## Arhgap42, Rho GTPase-activating protein 42, Mus musculus

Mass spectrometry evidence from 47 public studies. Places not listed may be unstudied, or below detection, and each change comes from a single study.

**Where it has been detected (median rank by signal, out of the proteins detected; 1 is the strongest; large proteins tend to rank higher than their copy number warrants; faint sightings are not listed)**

- tenocytes: rank 590 of 6200 (1 study)
- quadriceps muscle: rank 1400 of 4000 (1 study)
- mini-oocytes: rank 2500 of 6000 (1 study)
- tendon: rank 1600 of 2300 (1 study)
- podocytes: rank 3200 of 7400 (1 study)
- liver: rank 3300 of 6400 (23 studies, middle half 2800 to 4100)
- lung: rank 4000 of 7700 (6 studies, 2800 to 4600)
- retina: rank 4100 of 7300 (1 study)
- skin fibroblasts: rank 3500 of 5400 (1 study)
- brain: rank 5200 of 11000 (1 study)
- hepatocytes: rank 4600 of 7700 (2 studies, 4200 to 5000)
- hepatoma cells: rank 5100 of 8600 (1 study)
- bone marrow: rank 4900 of 7600 (2 studies, 4200 to 5500)
- C2C12 cells: rank 4800 of 7200 (1 study)
- colon epithelial cells: rank 5100 of 7700 (1 study)
- ovary: rank 5500 of 7900 (1 study)

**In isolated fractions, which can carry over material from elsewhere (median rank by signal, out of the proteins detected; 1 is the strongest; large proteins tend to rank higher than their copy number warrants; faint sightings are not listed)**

- C2C12 cells, nucleus: rank 1700 of 5800 (1 study)

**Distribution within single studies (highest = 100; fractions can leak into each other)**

- liver 100, kidney 89, brain 41

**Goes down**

- liver-specific Lonp1 knockout vs wild type [liver of mice]: 2.2-fold (n=3)

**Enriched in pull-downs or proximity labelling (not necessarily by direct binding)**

- V5-ETV1 anti-V5 pull-down vs V5 peptide-competed control [anti-V5 immunoprecipitates from mouse embryonic fibroblasts expressing V5-tagged ETV1]: 8.7-fold (n=2)
- PSD-targeted TurboID vs cytoplasmic TurboID [streptavidin pull-downs from somatosensory cortex of Tlx3-Cre mice (layer 5 IT neurons)]: 2.5-fold (n=3)

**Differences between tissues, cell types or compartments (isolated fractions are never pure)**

- kidney vs brain [Mus musculus]: 2.1-fold higher (n=2)
- liver vs brain [Mus musculus]: 2.4-fold higher (n=2)

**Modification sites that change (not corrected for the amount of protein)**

- S704 phosphorylation (B2RQE8): 24 h of epiblast-like cell induction vs untreated [mouse embryonic stem cells (E14TG2a) differentiated towards epiblast-like cells]: 4.7-fold lower (n=4)
- S707 phosphorylation (B2RQE8): 72 h of epiblast-like cell induction vs untreated [mouse embryonic stem cells (E14TG2a) differentiated towards epiblast-like cells]: quantified only in 0 min (n=4)
- S778 phosphorylation (B2RQE8): chronic insulin vs untreated, both insulin-stimulated [mouse 3T3-L1 adipocytes differentiated in culture]: 1.6-fold higher (n=4)
- S778 phosphorylation (B2RQE8): dexamethasone vs untreated, both insulin-stimulated [mouse 3T3-L1 adipocytes differentiated in culture]: 1.8-fold higher (n=4)
- S778 phosphorylation (B2RQE8): antimycin A vs untreated, both insulin-stimulated [mouse 3T3-L1 adipocytes differentiated in culture]: 2.4-fold lower (n=4)
- Y342 phosphotyrosine (B2RQE8): Fgfr2 lacking exon 18 vs full-length Fgfr2 [mouse NMuMG mammary epithelial cells stably expressing the indicated construct]: 2.7-fold lower (n=3)
- Y691 phosphotyrosine (B2RQE8): Fgfr2 lacking exon 18 vs full-length Fgfr2 [mouse NMuMG mammary epithelial cells stably expressing the indicated construct]: 4.2-fold lower (n=3)
- Y759 phosphotyrosine (B2RQE8): Fgfr2 lacking exon 18 vs full-length Fgfr2 [mouse NMuMG mammary epithelial cells stably expressing the indicated construct]: 5.2-fold lower (n=3)